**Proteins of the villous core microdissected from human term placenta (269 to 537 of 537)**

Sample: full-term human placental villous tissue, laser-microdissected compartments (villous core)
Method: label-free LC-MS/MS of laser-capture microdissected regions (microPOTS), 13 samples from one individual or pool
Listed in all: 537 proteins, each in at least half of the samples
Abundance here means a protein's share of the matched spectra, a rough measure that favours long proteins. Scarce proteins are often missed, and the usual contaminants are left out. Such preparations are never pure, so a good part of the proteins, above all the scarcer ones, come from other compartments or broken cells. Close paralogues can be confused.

Gene	Accession	Amount (ppm)	Seen in
SERPINA3	P01011	770	11/13
DARS1	P14868	770	13/13
PLIN3	O60664	770	10/13
VPS35	Q96QK1	770	11/13
SERPINB9	P50453	760	11/13
PCBP2	Q15366	760	12/13
ARF3/ARF1/ARF5	P61204	760	13/13
HNRNPR	O43390	760	10/13
SEC22B	O75396	750	12/13
ALDH9A1	P49189	750	13/13
RPN2	P04844	750	13/13
DDX3X	O00571	740	10/13
SEC31A	O94979	740	13/13
DDOST	P39656	740	12/13
MATR3	P43243	740	12/13
ARPC2	O15144	740	10/13
RTN4	Q9NQC3	730	11/13
CCT4	P50991	730	10/13
TXNDC5	Q8NBS9	730	11/13
HNRNPH3	P31942	720	12/13
HP1BP3	Q5SSJ5	720	12/13
HADHA	P40939	720	9/13
CLIC4	Q9Y696	710	9/13
CCT3	P49368	710	10/13
PICALM	Q13492	710	9/13
EHD4	Q9H223	700	12/13
DDX17	Q92841	700	9/13
GLUD1/GLUD2	P00367	700	10/13
RRAS	P10301	700	10/13
FERMT2	Q96AC1	690	9/13
RAB10	P61026	690	12/13
CTSD	P07339	690	12/13
RNH1	P13489	680	11/13
TINAGL1	Q9GZM7	680	11/13
ARPC4	P59998	680	13/13
RPS2	P15880	680	10/13
COL3A1	P02461	680	12/13
RPL13	P26373	670	12/13
TUBB4B	P68371	670	11/13
LAMP1	P11279	670	12/13
PRDX1	Q06830	670	10/13
HSD17B1	P14061	660	13/13
CS	O75390	660	13/13
GOT2	P00505	660	13/13
PARVA	Q9NVD7	660	13/13
SRSF2/SRSF8	Q01130	650	11/13
CTNND1	O60716	650	11/13
TNXB	P22105	650	10/13
PGM3	O95394	640	10/13
HK1	P19367	640	13/13
PLS3	P13797	640	9/13
PGM2	Q96G03	630	10/13
RPS3A	P61247	620	12/13
ITGA1	P56199	620	9/13
CPNE1	Q99829	620	11/13
VWF	P04275	610	12/13
PLTP	P55058	610	12/13
CAPNS1	P04632	610	11/13
FGG	P02679	610	9/13
ACAT1	P24752	610	12/13
NIBAN2	Q96TA1	600	10/13
AP2B1/AP1B1	P63010	600	11/13
PNP	P00491	590	9/13
SEPTIN8	Q92599	590	9/13
PSMB3	P49720	590	13/13
CAPZA2	P47755	590	11/13
ARHGAP1	Q07960	580	12/13
RPL23A	P62750	580	11/13
MEST	Q5EB52	580	12/13
UGP2	Q16851	570	9/13
DDX1	Q92499	570	11/13
FTL	P02792	570	11/13
FBLN5	Q9UBX5	570	8/13
PSMA6	P60900	570	11/13
CAPN1	P07384	570	10/13
MYO1B	O43795	570	9/13
RPL14	P50914	570	11/13
TCP1	P17987	570	11/13
TPP1	O14773	560	10/13
PSMA1	P25786	560	9/13
NONO	Q15233	560	10/13
TALDO1	P37837	560	10/13
SERPINB1	P30740	550	8/13
TPPP3	Q9BW30	550	9/13
PSMB2	P49721	550	12/13
TYMP	P19971	550	10/13
DDAH2	O95865	550	13/13
VDAC1	P21796	550	10/13
ATP1A1	P05023	550	10/13
RPL18	Q07020	550	10/13
CAVIN3	Q969G5	550	10/13
ARF4	P18085	550	9/13
EIF3A	Q14152	540	10/13
FABP5	Q01469	540	12/13
TUBA1A	Q71U36	540	13/13
CTNNA1	P35221	530	8/13
PSMB6	P28072	520	10/13
SORBS2	O94875	520	11/13
RPL7	P18124	520	11/13
FLOT1	O75955	520	10/13
ACLY	P53396	520	10/13
EFEMP1	Q12805	520	12/13
CD14	P08571	520	9/13
SLC25A24	Q6NUK1	520	11/13
UBE2N/UBE2NL	P61088	520	12/13
SERPINB2	P05120	510	8/13
DDX39B	Q13838	510	8/13
EEF1D	P29692	510	10/13
KANK3	Q6NY19	510	9/13
LAMC3	Q9Y6N6	510	10/13
SEPTIN11	Q9NVA2	510	8/13
SH3BGRL	O75368	500	12/13
PRKCSH	P14314	500	11/13
BLVRB	P30043	500	9/13
RPS24	P62847	500	13/13
IGLC2/IGLC3	P0DOY2	500	13/13
RPL8	P62917	490	10/13
VDAC2	P45880	490	9/13
DNPEP	Q9ULA0	490	11/13
CPNE3/CPNE6/CPNE8/…	O75131	490	12/13
DNM2	P50570	490	9/13
ITGB1	P05556	480	8/13
GPI	P06744	480	10/13
RPS10	P46783	480	11/13
XRCC5	P13010	480	8/13
SSB	P05455	480	11/13
PEBP1	P30086	470	8/13
SERPINC1	P01008	470	11/13
PALM2AKAP2	Q9Y2D5	470	8/13
GFPT1	Q06210	470	7/13
DPT	Q07507	460	12/13
PSMD2	Q13200	460	9/13
KPNB1	Q14974	460	10/13
CRK	P46108	460	10/13
MVP	Q14764	460	10/13
CDH5	P33151	450	10/13
CORO1C	Q9ULV4	450	10/13
FDX1	P10109	450	10/13
EIF2S1	P05198	440	10/13
CTNNB1	P35222	440	9/13
RPL31	P62899	430	11/13
MAP4	P27816	430	9/13
PRDX3	P30048	430	10/13
CP	P00450	430	10/13
PURA	Q00577	430	9/13
ARL6IP5	O75915	420	10/13
AP2M1	Q96CW1	420	9/13
MGST3	O14880	420	11/13
S100A4	P26447	420	10/13
TMEM109	Q9BVC6	420	10/13
SETSIP/SET	P0DME0	420	8/13
CAVIN2	O95810	420	9/13
MDH2	P40926	420	9/13
PRELP	P51888	400	8/13
ACO1	P21399	400	8/13
CLU	P10909	390	9/13
FERMT3	Q86UX7	390	8/13
NES	P48681	390	9/13
PSMB5	P28074	390	8/13
PRKAR2A	P13861	390	8/13
ISYNA1	Q9NPH2	390	8/13
CORO1B	Q9BR76	390	10/13
PGM1	P36871	390	9/13
SNX12	Q9UMY4	390	10/13
PSMB1	P20618	380	8/13
VTN	P04004	380	9/13
PSMA3	P25788	380	8/13
PSMA5	P28066	380	9/13
CNDP2	Q96KP4	380	8/13
RPL7A	P62424	370	9/13
PRKAR1A	P10644	370	9/13
DBNL	Q9UJU6	370	9/13
H2AZ1/H2AZ2	P0C0S5	370	10/13
ERP44	Q9BS26	370	10/13
ACTR3/ACTR3C/ACTR3B	P61158	370	9/13
RPS4X	P62701	370	9/13
ILF3	Q12906	360	8/13
ACTA1	P68133	360	7/13
ACTBL2	Q562R1	360	9/13
SRSF3	P84103	350	8/13
TUBB2A/TUBB2B	Q13885	350	9/13
UGDH	O60701	350	9/13
HBD	P02042	350	9/13
GALK1	P51570	350	7/13
RAB14	P61106	350	9/13
DLD	P09622	340	9/13
AKAP12	Q02952	340	9/13
COX5A	P20674	340	10/13
SUB1	P53999	340	10/13
SSR4	P51571	340	9/13
APMAP	Q9HDC9	340	8/13
GNAI3	P08754	340	10/13
SLC25A11	Q02978	330	7/13
ATP6V1B2	P21281	330	9/13
STAB1	Q9NY15	330	8/13
ETFB	P38117	330	9/13
ELAVL1	Q15717	330	9/13
GNAI1	P63096	320	8/13
MYL9	P24844	320	8/13
HYOU1	Q9Y4L1	320	8/13
RPL12	P30050	320	8/13
TPI1	P60174	320	8/13
CNN3	Q15417	320	7/13
RPL19	P84098	320	9/13
GLRX	P35754	310	7/13
EIF3G	O75821	310	8/13
AK3	Q9UIJ7	310	8/13
UQCRC1	P31930	310	9/13
IDH3A	P50213	310	8/13
RPS9	P46781	300	7/13
USO1	O60763	300	8/13
C4A/C4B	P0C0L4	300	7/13
RPS5	P46782	300	9/13
HNRNPUL2	Q1KMD3	300	8/13
PSMA2	P25787	290	8/13
NUMA1	Q14980	290	7/13
CCT7	Q99832	290	7/13
RAP2B	P61225	290	8/13
POR	P16435	280	7/13
ACTR2	P61160	280	8/13
PABPC1	P11940	280	7/13
APOA4	P06727	280	7/13
S100A6	P06703	280	8/13
PRKDC	P78527	270	7/13
RPS7	P62081	270	7/13
CHCHD3	Q9NX63	270	8/13
ATP5MF	P56134	270	8/13
SFXN3	Q9BWM7	270	8/13
HSPA12B	Q96MM6	260	7/13
GNA13	Q14344	260	7/13
ACO2	Q99798	260	7/13
BAX	Q07812	260	8/13
RCN1	Q15293	260	7/13
ARPC1B	O15143	260	8/13
RPS6	P62753	250	8/13
APRT	P07741	250	7/13
VCAN	P13611	240	7/13
RPL27A	P46776	240	7/13
EIF4A3	P38919	240	7/13
RPL27	P61353	240	7/13
H2AX/H2AC21	P16104	240	7/13
CDC42	P60953	240	7/13
SSR1	P43307	240	7/13
OTUB1	Q96FW1	240	7/13
HNRNPDL/HNRNPD	O14979	240	7/13
DCTN1	Q14203	240	8/13
PGD	P52209	230	7/13
ST13/ST13P4/ST13P5	P50502	230	8/13
H1-10	Q92522	230	7/13
RPL35A	P18077	230	7/13
CYB5R1	Q9UHQ9	230	7/13
PSME1	Q06323	230	8/13
COPG2/COPG1	Q9UBF2	230	8/13
KHSRP	Q92945	230	7/13
PDIA5	Q14554	230	7/13
RPL10A	P62906	230	7/13
PSMD1	Q99460	230	7/13
RAB5A	P20339	220	7/13
PCMT1	P22061	220	7/13
LMAN1	P49257	220	7/13
RPS14	P62263	210	7/13
GNG12	Q9UBI6	210	7/13
FKBP10	Q96AY3	210	7/13
ERO1A	Q96HE7	200	7/13
HSPA4	P34932	200	7/13
APOA2	P02652	200	7/13
SNX6	Q9UNH7	200	7/13
FTH1	P02794	190	7/13
SBDS	Q9Y3A5	190	7/13